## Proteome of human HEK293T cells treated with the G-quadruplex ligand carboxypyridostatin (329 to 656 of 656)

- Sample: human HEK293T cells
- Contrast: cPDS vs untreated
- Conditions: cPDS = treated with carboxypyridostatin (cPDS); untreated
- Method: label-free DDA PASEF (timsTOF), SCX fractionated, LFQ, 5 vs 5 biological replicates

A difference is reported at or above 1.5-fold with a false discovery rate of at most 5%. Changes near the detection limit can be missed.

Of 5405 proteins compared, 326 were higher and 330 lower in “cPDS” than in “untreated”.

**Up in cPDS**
gene,accession,protein,factor,same_direction_in
CSTF2,P33240,Cleavage stimulation factor subunit 2,1.6-fold,5/5
HDHD3,Q9BSH5,Haloacid dehalogenase-like hydrolase domain-containing protein 3,1.6-fold,5/5
CECR2,Q9BXF3,Chromatin remodeling regulator CECR2,1.6-fold,5/5
ABCA3,Q99758,Phospholipid-transporting ATPase ABCA3,1.6-fold,5/5
RETSAT,Q6NUM9,"All-trans-retinol 13,14-reductase",1.6-fold,5/5
EPB41L5,Q9HCM4,Band 4.1-like protein 5,1.6-fold,5/5
ZNF428,Q96B54,Zinc finger protein 428,1.6-fold,5/5
RRP8,O43159,Ribosomal RNA-processing protein 8,1.6-fold,5/5
MAX,P61244,Protein max,1.6-fold,5/5
ZNF146,Q15072,Zinc finger protein OZF,1.6-fold,5/5
JUN,P05412,Transcription factor Jun,1.6-fold,5/5
FLYWCH1,Q4VC44,FLYWCH-type zinc finger-containing protein 1,1.6-fold,5/5
CHD2,O14647,Chromodomain-helicase-DNA-binding protein 2,1.6-fold,5/5
LYAR,Q9NX58,Cell growth-regulating nucleolar protein,1.6-fold,5/5
PELP1,Q8IZL8,"Proline-, glutamic acid- and leucine-rich protein 1",1.6-fold,5/5
PPP1R9B,Q96SB3,Neurabin-2,1.6-fold,5/5
RBM7,Q9Y580,RNA-binding protein 7,1.6-fold,5/5
HJURP,Q8NCD3,Holliday junction recognition protein,1.6-fold,5/5
ISCU,Q9H1K1,Iron-sulfur cluster assembly enzyme ISCU,1.6-fold,5/5
URB1,O60287,Nucleolar pre-ribosomal-associated protein 1,1.6-fold,5/5
MECP2,P51608,Methyl-CpG-binding protein 2,1.6-fold,5/5
GZF1,Q9H116,GDNF-inducible zinc finger protein 1,1.6-fold,5/5
ARID1A,O14497,AT-rich interactive domain-containing protein 1A,1.6-fold,5/5
NEFM,P07197,Neurofilament medium polypeptide,1.6-fold,5/5
UTP3,Q9NQZ2,Something about silencing protein 10,1.6-fold,5/5
CHAMP1,Q96JM3,Chromosome alignment-maintaining phosphoprotein 1,1.6-fold,5/5
FLVCR1,Q9Y5Y0,Choline/ethanolamine transporter FLVCR1,1.6-fold,5/5
ITPR2,Q14571,"Inositol 1,4,5-trisphosphate-gated calcium channel ITPR2",1.6-fold,5/5
ZNF280C,Q8ND82,Zinc finger protein 280C,1.6-fold,5/5
AGA,P20933,N(4)-(beta-N-acetylglucosaminyl)-L-asparaginase,1.6-fold,5/5
TOMM22,Q9NS69,Mitochondrial import receptor subunit TOM22 homolog,1.6-fold,5/5
LAMTOR1,Q6IAA8,Ragulator complex protein LAMTOR1,1.6-fold,5/5
EHMT1,Q9H9B1,Histone-lysine N-methyltransferase EHMT1,1.6-fold,5/5
RRP7A,Q9Y3A4,Ribosomal RNA-processing protein 7 homolog A,1.6-fold,5/5
NIPBL,Q6KC79,Nipped-B-like protein,1.6-fold,5/5
KIDINS220,Q9ULH0,Kinase D-interacting substrate of 220 kDa,1.6-fold,5/5
ZNF106,Q9H2Y7,Zinc finger protein 106,1.6-fold,5/5
NOLC1,Q14978,Nucleolar and coiled-body phosphoprotein 1,1.6-fold,5/5
FYTTD1,Q96QD9,UAP56-interacting factor,1.6-fold,5/5
ARID1B,Q8NFD5,AT-rich interactive domain-containing protein 1B,1.6-fold,5/5
KAT7,O95251,Histone acetyltransferase KAT7,1.6-fold,5/5
WIZ,O95785,Protein Wiz,1.6-fold,5/5
CGN,Q9P2M7,Cingulin,1.6-fold,5/5
CIZ1,Q9ULV3,Cip1-interacting zinc finger protein,1.6-fold,5/5
SLITRK5,O94991,SLIT and NTRK-like protein 5,1.6-fold,5/5
RRS1,Q15050,Ribosome biogenesis regulatory protein homolog,1.6-fold,5/5
RRP9,O43818,U3 small nucleolar RNA-interacting protein 2,1.6-fold,5/5
ZNF592,Q92610,Zinc finger protein 592,1.6-fold,5/5
TMLHE,Q9NVH6,"Trimethyllysine dioxygenase, mitochondrial",1.6-fold,5/5
DSC2,Q02487,Desmocollin-2,1.6-fold,5/5
HIRA,P54198,Protein HIRA,1.6-fold,5/5
F11R,Q9Y624,Junctional adhesion molecule A,1.6-fold,5/5
DDX50,Q9BQ39,ATP-dependent RNA helicase DDX50,1.6-fold,5/5
NSA2,O95478,Ribosome biogenesis protein NSA2 homolog,1.6-fold,5/5
TEFM,Q96QE5,"Transcription elongation factor, mitochondrial",1.6-fold,5/5
XPC,Q01831,DNA repair protein complementing XP-C cells,1.6-fold,5/5
ANK3,Q12955,Ankyrin-3,1.6-fold,5/5
HMGA2,P52926,High mobility group protein HMGI-C,1.6-fold,5/5
ZNF292,O60281,Zinc finger protein 292,1.6-fold,5/5
MGA,Q8IWI9,MAX gene-associated protein,1.6-fold,5/5
ERBIN,Q96RT1,Erbin,1.6-fold,5/5
FSAF1,Q8NDD1,40S small subunit processome assembly factor 1,1.6-fold,5/5
SENP1,Q9P0U3,Sentrin-specific protease 1,1.6-fold,5/5
BAZ2A,Q9UIF9,Bromodomain adjacent to zinc finger domain protein 2A,1.6-fold,5/5
SCAF11,Q99590,Protein SCAF11,1.6-fold,5/5
GATA4,P43694,Transcription factor GATA-4,1.6-fold,5/5
ATAD2,Q6PL18,ATPase family AAA domain-containing protein 2,1.6-fold,5/5
HOXA13,P31271,Homeobox protein Hox-A13,1.6-fold,5/5
RSL1D1,O76021,Ribosomal L1 domain-containing protein 1,1.6-fold,5/5
MACROH2A2,Q9P0M6,Core histone macro-H2A.2,1.6-fold,5/5
PHF14,O94880,PHD finger protein 14,1.6-fold,5/5
MMTAG2,Q9BU76,Multiple myeloma tumor-associated protein 2,1.6-fold,5/5
LMNA,P02545,Prelamin-A/C,1.6-fold,5/5
ARID2,Q68CP9,AT-rich interactive domain-containing protein 2,1.6-fold,5/5
EXD2,Q9NVH0,Exonuclease 3'-5' domain-containing protein 2,1.6-fold,5/5
MYO1D,O94832,Unconventional myosin-Id,1.6-fold,5/5
LAMC1,P11047,Laminin subunit gamma-1,1.6-fold,5/5
CCDC86,Q9H6F5,Coiled-coil domain-containing protein 86,1.6-fold,5/5
ZNF800,Q2TB10,Zinc finger protein 800,1.6-fold,5/5
LIN7A,O14910,Protein lin-7 homolog A,1.6-fold,5/5
MPHOSPH6,Q99547,M-phase phosphoprotein 6,1.6-fold,4/4
STEAP3,Q658P3,Metalloreductase STEAP3,1.6-fold,5/5
AHCTF1,Q8WYP5,Protein ELYS,1.6-fold,5/5
AATF,Q9NY61,Protein AATF,1.6-fold,5/5
TAF2,Q6P1X5,Transcription initiation factor TFIID subunit 2,1.6-fold,5/5
NKTR,P30414,NK-tumor recognition protein,1.6-fold,5/5
TMEM209,Q96SK2,Transmembrane protein 209,1.6-fold,5/5
ZMYND8,Q9ULU4,MYND-type zinc finger-containing chromatin reader ZMYND8,1.5-fold,5/5
POLR1F,Q3B726,DNA-directed RNA polymerase I subunit RPA43,1.5-fold,5/5
ESCO1,Q5FWF5,N-acetyltransferase ESCO1,1.5-fold,5/5
ZMYM3,Q14202,Zinc finger MYM-type protein 3,1.5-fold,5/5
SUN1,O94901,SUN domain-containing protein 1,1.5-fold,5/5
DDX31,Q9H8H2,ATP-dependent DNA helicase DDX31,1.5-fold,5/5
SAFB,Q15424,Scaffold attachment factor B1,1.5-fold,5/5
TENT4B,Q8NDF8,Terminal nucleotidyltransferase 4B,1.5-fold,5/5
BCL7A,Q4VC05,B-cell CLL/lymphoma 7 protein family member A,1.5-fold,5/5
DDX18,Q9NVP1,ATP-dependent RNA helicase DDX18,1.5-fold,5/5
EMG1,Q92979,Ribosomal RNA small subunit methyltransferase NEP1,1.5-fold,5/5
GAS1,P54826,Growth arrest-specific protein 1,1.5-fold,5/5
RIF1,Q5UIP0,Telomere-associated protein RIF1,1.5-fold,5/5
TMEM237,Q96Q45,Transmembrane protein 237,1.5-fold,5/5
PHF3,Q92576,PHD finger protein 3,1.5-fold,5/5
H1-10,Q92522,Histone H1.10,1.5-fold,5/5
SSR1,P43307,Translocon-associated protein subunit alpha,1.5-fold,5/5
SMPD4,Q9NXE4,Sphingomyelin phosphodiesterase 4,1.5-fold,5/5
MYBBP1A,Q9BQG0,Myb-binding protein 1A,1.5-fold,5/5
CTNNBL1,Q8WYA6,Beta-catenin-like protein 1,1.5-fold,5/5
ALDH4A1,P30038,"Delta-1-pyrroline-5-carboxylate dehydrogenase, mitochondrial",1.5-fold,4/5
RPF1,Q9H9Y2,Ribosome production factor 1,1.5-fold,5/5
TCOF1,Q13428,Treacle protein,1.5-fold,5/5
SLC19A1,P41440,Reduced folate transporter,1.5-fold,5/5
L3MBTL3,Q96JM7,Lethal(3)malignant brain tumor-like protein 3,1.5-fold,5/5
BMI1,P35226,Polycomb complex protein BMI-1,1.5-fold,5/5
PBRM1,Q86U86,Protein polybromo-1,1.5-fold,5/5
CUX1,P39880,Homeobox protein cut-like 1,1.5-fold,5/5
KDM2B,Q8NHM5,Lysine-specific demethylase 2B,1.5-fold,5/5
PINX1,Q96BK5,PIN2/TERF1-interacting telomerase inhibitor 1,1.5-fold,5/5
ZC3H8,Q8N5P1,Zinc finger CCCH domain-containing protein 8,1.5-fold,5/5
ADAR,P55265,Double-stranded RNA-specific adenosine deaminase,1.5-fold,5/5
MARCKS,P29966,Myristoylated alanine-rich C-kinase substrate,1.5-fold,5/5
SFSWAP,Q12872,"Splicing factor, suppressor of white-apricot homolog",1.5-fold,5/5
BLOC1S2,Q6QNY1,Biogenesis of lysosome-related organelles complex 1 subunit 2,1.5-fold,4/4
DAG1,Q14118,Dystroglycan 1,1.5-fold,5/5
FMNL2,Q96PY5,Formin-like protein 2,1.5-fold,5/5
NOL6,Q9H6R4,Nucleolar protein 6,1.5-fold,5/5
HOXC9,P31274,Homeobox protein Hox-C9,1.5-fold,5/5
PPP1R10,Q96QC0,Serine/threonine-protein phosphatase 1 regulatory subunit 10,1.5-fold,5/5
L3MBTL2,Q969R5,Lethal(3)malignant brain tumor-like protein 2,1.5-fold,5/5
NDUFA12,Q9UI09,NADH dehydrogenase [ubiquinone] 1 alpha subcomplex subunit 12,1.5-fold,5/5
NONO,Q15233,Non-POU domain-containing octamer-binding protein,1.5-fold,5/5
CUSTOS,Q96C57,Protein CUSTOS,1.5-fold,5/5
TOR1AIP2,Q8NFQ8,Torsin-1A-interacting protein 2,1.5-fold,5/5
SQLE,Q14534,Squalene monooxygenase,1.5-fold,5/5
ZNF512B,Q96KM6,Zinc finger protein 512B,1.5-fold,5/5
DMAP1,Q9NPF5,DNA methyltransferase 1-associated protein 1,1.5-fold,5/5
LBR,Q14739,Delta(14)-sterol reductase LBR,1.5-fold,5/5
ITSN2,Q9NZM3,Intersectin-2,1.5-fold,5/5
NOC4L,Q9BVI4,Nucleolar complex protein 4 homolog,1.5-fold,5/5
TASOR,Q9UK61,Protein TASOR,1.5-fold,5/5
ATF2,P15336,Cyclic AMP-dependent transcription factor ATF-2,1.5-fold,5/5
CEBPZ,Q03701,CCAAT/enhancer-binding protein zeta,1.5-fold,5/5
SON,P18583,Protein SON,1.5-fold,5/5
ATL3,Q6DD88,Atlastin-3,1.5-fold,5/5
ALCAM,Q13740,CD166 antigen,1.5-fold,5/5
BORCS6,Q96GS4,BLOC-1-related complex subunit 6,1.5-fold,5/5
EXOSC5,Q9NQT4,Exosome complex component RRP46,1.5-fold,5/5
RSL24D1,Q9UHA3,Probable ribosome biogenesis protein RLP24,1.5-fold,5/5
CD276,Q5ZPR3,CD276 antigen,1.5-fold,5/5
STX4,Q12846,Syntaxin-4,1.5-fold,5/5
SYMPK,Q92797,Symplekin,1.5-fold,5/5
EBNA1BP2,Q99848,Probable rRNA-processing protein EBP2,1.5-fold,5/5
SRCAP,Q6ZRS2,Helicase SRCAP,1.5-fold,5/5
NOP56,O00567,Nucleolar protein 56,1.5-fold,5/5
UTP14A,Q9BVJ6,U3 small nucleolar RNA-associated protein 14 homolog A,1.5-fold,5/5
ACIN1,Q9UKV3,Apoptotic chromatin condensation inducer in the nucleus,1.5-fold,5/5
CDC42EP1,Q00587,Cdc42 effector protein 1,1.5-fold,5/5
HLA-B,P01889,"HLA class I histocompatibility antigen, B alpha chain",1.5-fold,5/5
SUN2,Q9UH99,SUN domain-containing protein 2,1.5-fold,5/5
PLXNB2,O15031,Plexin-B2,1.5-fold,5/5
CDH2,P19022,Cadherin-2,1.5-fold,5/5
KANSL1,Q7Z3B3,KAT8 regulatory NSL complex subunit 1,1.5-fold,5/5
CNTN1,Q12860,Contactin-1,1.5-fold,5/5

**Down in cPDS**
symbol,accession,protein,factor,same_direction_in
LTA4H,P09960,Leukotriene A-4 hydrolase,1.6-fold,5/5
IMPACT,Q9P2X3,Protein IMPACT,1.6-fold,5/5
TTK,P33981,Dual specificity protein kinase TTK,1.6-fold,5/5
UGP2,Q16851,UTP--glucose-1-phosphate uridylyltransferase,1.6-fold,5/5
LIG1,P18858,DNA ligase 1,1.6-fold,5/5
YARS1,P54577,"Tyrosine--tRNA ligase, cytoplasmic",1.6-fold,5/5
ETF1,P62495,Eukaryotic peptide chain release factor subunit 1,1.6-fold,5/5
NME7,Q9Y5B8,Nucleoside diphosphate kinase homolog 7,1.6-fold,5/5
PSPH,P78330,Phosphoserine phosphatase,1.6-fold,5/5
CRABP2,P29373,Cellular retinoic acid-binding protein 2,1.6-fold,5/5
RNPEP,Q9H4A4,Aminopeptidase B,1.6-fold,5/5
HOOK3,Q86VS8,Protein Hook homolog 3,1.6-fold,5/5
PSMA3,P25788,Proteasome subunit alpha type-3,1.6-fold,5/5
COPS7B,Q9H9Q2,COP9 signalosome complex subunit 7b,1.6-fold,5/5
PTPA,Q15257,Serine/threonine-protein phosphatase 2A activator,1.6-fold,5/5
FKBP1A,P62942,Peptidyl-prolyl cis-trans isomerase FKBP1A,1.6-fold,5/5
PPP1R7,Q15435,Protein phosphatase 1 regulatory subunit 7,1.6-fold,5/5
TSNAX,Q99598,Translin-associated protein X,1.6-fold,5/5
EEF1A1/EEF1A1P5,P68104,Elongation factor 1-alpha 1,1.6-fold,5/5
ARF1/ARF3,P84077,ADP-ribosylation factor 1,1.6-fold,5/5
ECD,O95905,Protein ecdysoneless homolog,1.6-fold,4/4
BRSK2,Q8IWQ3,Serine/threonine-protein kinase BRSK2,1.6-fold,4/5
WIPI2,Q9Y4P8,WD repeat domain phosphoinositide-interacting protein 2,1.6-fold,5/5
NT5DC1,Q5TFE4,5'-nucleotidase domain-containing protein 1,1.6-fold,5/5
RPUSD2,Q8IZ73,Pseudouridylate synthase RPUSD2,1.6-fold,5/5
PKM,P14618,Pyruvate kinase PKM,1.6-fold,5/5
AHCY,P23526,Adenosylhomocysteinase,1.6-fold,5/5
SRI,P30626,Sorcin,1.6-fold,5/5
ATG4B,Q9Y4P1,Cysteine protease ATG4B,1.6-fold,5/5
UCK2,Q9BZX2,Uridine-cytidine kinase 2,1.6-fold,5/5
DFFA,O00273,DNA fragmentation factor subunit alpha,1.6-fold,5/5
PPAT,Q06203,Amidophosphoribosyltransferase,1.6-fold,5/5
HIRIP3,Q9BW71,HIRA-interacting protein 3,1.6-fold,5/5
ARHGAP17,Q68EM7,Rho GTPase-activating protein 17,1.6-fold,5/5
UBR5,O95071,E3 ubiquitin-protein ligase UBR5,1.6-fold,5/5
CDK2,P24941,Cyclin-dependent kinase 2,1.6-fold,5/5
MYCBP2,O75592,E3 ubiquitin-protein ligase MYCBP2,1.6-fold,5/5
PFAS,O15067,Phosphoribosylformylglycinamidine synthase,1.6-fold,5/5
RTCA,O00442,RNA 3'-terminal phosphate cyclase,1.6-fold,5/5
AAMP,Q13685,Angio-associated migratory cell protein,1.6-fold,5/5
UBLCP1,Q8WVY7,Ubiquitin-like domain-containing CTD phosphatase 1,1.6-fold,5/5
GSTP1,P09211,Glutathione S-transferase P,1.6-fold,5/5
TXN,P10599,Thioredoxin,1.6-fold,5/5
PDCD2,Q16342,Programmed cell death protein 2,1.6-fold,5/5
SRM,P19623,Spermidine synthase,1.6-fold,5/5
CBFB,Q13951,Core-binding factor subunit beta,1.6-fold,5/5
ENO1,P06733,Alpha-enolase,1.6-fold,5/5
AK1,P00568,Adenylate kinase isoenzyme 1,1.6-fold,5/5
CRK,P46108,Adapter molecule crk,1.6-fold,5/5
BCAT1,P54687,"Branched-chain-amino-acid aminotransferase, cytosolic",1.6-fold,5/5
PHPT1,Q9NRX4,14 kDa phosphohistidine phosphatase,1.6-fold,5/5
CRBN,Q96SW2,Protein cereblon,1.6-fold,5/5
ZFAND6,Q6FIF0,AN1-type zinc finger protein 6,1.6-fold,5/5
GAMT,Q14353,Guanidinoacetate N-methyltransferase,1.6-fold,5/5
NME2,P22392,Nucleoside diphosphate kinase B,1.6-fold,5/5
HAT1,O14929,Histone acetyltransferase type B catalytic subunit,1.6-fold,5/5
CIAPIN1,Q6FI81,Anamorsin,1.6-fold,5/5
ANXA11,P50995,Annexin A11,1.6-fold,5/5
HIF1AN,Q9NWT6,Hypoxia-inducible factor 1-alpha inhibitor,1.6-fold,5/5
USP14,P54578,Ubiquitin carboxyl-terminal hydrolase 14,1.6-fold,5/5
SNX5,Q9Y5X3,Sorting nexin-5,1.6-fold,5/5
DCPS,Q96C86,m7GpppX diphosphatase,1.6-fold,5/5
TTC27,Q6P3X3,Tetratricopeptide repeat protein 27,1.6-fold,5/5
EIF2S3/EIF2S3B,P41091,Eukaryotic translation initiation factor 2 subunit 3,1.6-fold,5/5
PRMT3,O60678,Protein arginine N-methyltransferase 3,1.6-fold,5/5
PSMA4,P25789,Proteasome subunit alpha type-4,1.6-fold,5/5
POLD3,Q15054,DNA polymerase delta subunit 3,1.6-fold,5/5
HSPA4L,O95757,Heat shock 70 kDa protein 4L,1.5-fold,5/5
NACC1,Q96RE7,Nucleus accumbens-associated protein 1,1.5-fold,5/5
TUBB4B,P68371,Tubulin beta-4B chain,1.5-fold,5/5
TK1,P04183,"Thymidine kinase, cytosolic",1.5-fold,5/5
TYMS,P04818,Thymidylate synthase,1.5-fold,5/5
ZNF330,Q9Y3S2,Zinc finger protein 330,1.5-fold,5/5
ARHGDIA,P52565,Rho GDP-dissociation inhibitor 1,1.5-fold,5/5
ELP1,O95163,Elongator complex protein 1,1.5-fold,5/5
FARSB,Q9NSD9,Phenylalanine--tRNA ligase beta subunit,1.5-fold,5/5
PSMC5,P62195,26S proteasome regulatory subunit 8,1.5-fold,5/5
TRAF2,Q12933,TNF receptor-associated factor 2,1.5-fold,5/5
PSMD6,Q15008,26S proteasome non-ATPase regulatory subunit 6,1.5-fold,5/5
ADSL,P30566,Adenylosuccinate lyase,1.5-fold,5/5
NRBP1,Q9UHY1,Nuclear receptor-binding protein,1.5-fold,5/5
COPS5,Q92905,COP9 signalosome complex subunit 5,1.5-fold,5/5
ATG3,Q9NT62,Ubiquitin-like-conjugating enzyme ATG3,1.5-fold,5/5
ASRGL1,Q7L266,Isoaspartyl peptidase/L-asparaginase,1.5-fold,5/5
TWF2,Q6IBS0,Twinfilin-2,1.5-fold,5/5
QRICH1,Q2TAL8,Transcriptional regulator QRICH1,1.5-fold,5/5
FANCI,Q9NVI1,Fanconi anemia group I protein,1.5-fold,5/5
GAK,O14976,Cyclin-G-associated kinase,1.5-fold,5/5
PSMA6,P60900,Proteasome subunit alpha type-6,1.5-fold,5/5
SP9/SP8,P0CG40,Transcription factor Sp9,1.5-fold,3/3
DPYSL2,Q16555,Dihydropyrimidinase-related protein 2,1.5-fold,5/5
ASNS,P08243,Asparagine synthetase [glutamine-hydrolyzing],1.5-fold,5/5
TPT1,P13693,Translationally-controlled tumor protein,1.5-fold,5/5
CNDP2,Q96KP4,Cytosolic non-specific dipeptidase,1.5-fold,5/5
RNASEH2A,O75792,Ribonuclease H2 subunit A,1.5-fold,5/5
PSMD9,O00233,26S proteasome non-ATPase regulatory subunit 9,1.5-fold,5/5
PHAX,Q9H814,Phosphorylated adapter RNA export protein,1.5-fold,5/5
NANS,Q9NR45,N-acetylneuraminate-9-phosphate synthase,1.5-fold,5/5
HPF1,Q9NWY4,Histone PARylation factor 1,1.5-fold,5/5
EIF5,P55010,Eukaryotic translation initiation factor 5,1.5-fold,5/5
USP1,O94782,Ubiquitin carboxyl-terminal hydrolase 1,1.5-fold,5/5
PGK1,P00558,Phosphoglycerate kinase 1,1.5-fold,5/5
ALDOC,P09972,Fructose-bisphosphate aldolase C,1.5-fold,5/5
STAT1,P42224,Signal transducer and activator of transcription 1-alpha/beta,1.5-fold,5/5
BPNT1,O95861,"3'(2'),5'-bisphosphate nucleotidase 1",1.5-fold,5/5
DYNC2H1,Q8NCM8,Cytoplasmic dynein 2 heavy chain 1,1.5-fold,5/5
RNASEH2B,Q5TBB1,Ribonuclease H2 subunit B,1.5-fold,5/5
CCT4,P50991,T-complex protein 1 subunit delta,1.5-fold,5/5
GLRX3,O76003,Glutaredoxin-3,1.5-fold,5/5
HSPA14,Q0VDF9,Heat shock 70 kDa protein 14,1.5-fold,5/5
UNC45A,Q9H3U1,Protein unc-45 homolog A,1.5-fold,5/5
PYGL,P06737,"Glycogen phosphorylase, liver form",1.5-fold,5/5
KCTD12,Q96CX2,BTB/POZ domain-containing protein KCTD12,1.5-fold,5/5
AASDHPPT,Q9NRN7,L-aminoadipate-semialdehyde dehydrogenase-phosphopantetheinyl transferase,1.5-fold,5/5
GTF2E2,P29084,Transcription initiation factor IIE subunit beta,1.5-fold,4/4
PEBP1,P30086,Phosphatidylethanolamine-binding protein 1,1.5-fold,5/5
PIN1,Q13526,Peptidyl-prolyl cis-trans isomerase NIMA-interacting 1,1.5-fold,5/5
ATG2B,Q96BY7,Autophagy-related protein 2 homolog B,1.5-fold,5/5
TARS1,P26639,"Threonine--tRNA ligase 1, cytoplasmic",1.5-fold,5/5
MOCS2,O96007,Molybdopterin synthase catalytic subunit,1.5-fold,5/5
PPM1A,P35813,Protein phosphatase 1A,1.5-fold,5/5
UBR7,Q8N806,Putative E3 ubiquitin-protein ligase UBR7,1.5-fold,5/5
RELA,Q04206,Transcription factor p65,1.5-fold,5/5
PDLIM5,Q96HC4,PDZ and LIM domain protein 5,1.5-fold,5/5
PALLD,Q8WX93,Palladin,1.5-fold,5/5
UBA1,P22314,Ubiquitin-like modifier-activating enzyme 1,1.5-fold,5/5
HMBS,P08397,Porphobilinogen deaminase,1.5-fold,5/5
CFL1,P23528,Cofilin-1,1.5-fold,5/5
PPID,Q08752,Peptidyl-prolyl cis-trans isomerase D,1.5-fold,5/5
NUDT1,P36639,Oxidized purine nucleoside triphosphate hydrolase,1.5-fold,5/5
SARS1,P49591,"Serine--tRNA ligase, cytoplasmic",1.5-fold,5/5
UBA2,Q9UBT2,SUMO-activating enzyme subunit 2,1.5-fold,5/5
TLK2,Q86UE8,Serine/threonine-protein kinase tousled-like 2,1.5-fold,5/5
RMND5A,Q9H871,E3 ubiquitin-protein transferase RMND5A,1.5-fold,5/5
BDH2,Q9BUT1,Dehydrogenase/reductase SDR family member 6,1.5-fold,5/5
DHFR,P00374,Dihydrofolate reductase,1.5-fold,5/5
GAPDH,P04406,Glyceraldehyde-3-phosphate dehydrogenase,1.5-fold,5/5
MAPK1,P28482,Mitogen-activated protein kinase 1,1.5-fold,5/5
GPI,P06744,Glucose-6-phosphate isomerase,1.5-fold,5/5
TRMT10A,Q8TBZ6,tRNA methyltransferase 10 homolog A,1.5-fold,4/5
HARS1,P12081,"Histidine--tRNA ligase, cytoplasmic",1.5-fold,5/5
USP15,Q9Y4E8,Ubiquitin carboxyl-terminal hydrolase 15,1.5-fold,5/5
PAFAH1B2,P68402,Platelet-activating factor acetylhydrolase IB subunit alpha2,1.5-fold,4/5
MTHFD1,P11586,"C-1-tetrahydrofolate synthase, cytoplasmic",1.5-fold,5/5
RANBP1,P43487,Ran-specific GTPase-activating protein,1.5-fold,5/5
FERMT2,Q96AC1,Fermitin family homolog 2,1.5-fold,5/5
PSAT1,Q9Y617,Phosphoserine aminotransferase,1.5-fold,5/5
CDK6,Q00534,Cyclin-dependent kinase 6,1.5-fold,5/5
LDHB,P07195,L-lactate dehydrogenase B chain,1.5-fold,5/5
PSMG1,O95456,Proteasome assembly chaperone 1,1.5-fold,5/5
KIF15,Q9NS87,Kinesin-like protein KIF15,1.5-fold,5/5
TKT,P29401,Transketolase,1.5-fold,5/5
CAND1,Q86VP6,Cullin-associated NEDD8-dissociated protein 1,1.5-fold,5/5
PAFAH1B1,P43034,Platelet-activating factor acetylhydrolase IB subunit beta,1.5-fold,5/5
PRDX1,Q06830,Peroxiredoxin-1,1.5-fold,5/5
TP53RK,Q96S44,EKC/KEOPS complex subunit TP53RK,1.5-fold,5/5
BLVRB,P30043,Flavin reductase (NADPH),1.5-fold,5/5
PPA1,Q15181,Inorganic pyrophosphatase,1.5-fold,5/5
CTH,P32929,Cystathionine gamma-lyase,1.5-fold,5/5
PPM1B,O75688,Protein phosphatase 1B,1.5-fold,5/5
CHORDC1,Q9UHD1,Cysteine and histidine-rich domain-containing protein 1,1.5-fold,5/5
ALDH1A2,O94788,Retinal dehydrogenase 2,1.5-fold,5/5
HMMR,O75330,Hyaluronan mediated motility receptor,1.5-fold,5/5
CBR1,P16152,Carbonyl reductase [NADPH] 1,1.5-fold,5/5
OTUD5,Q96G74,OTU domain-containing protein 5,1.5-fold,5/5
PHGDH,O43175,D-3-phosphoglycerate dehydrogenase,1.5-fold,5/5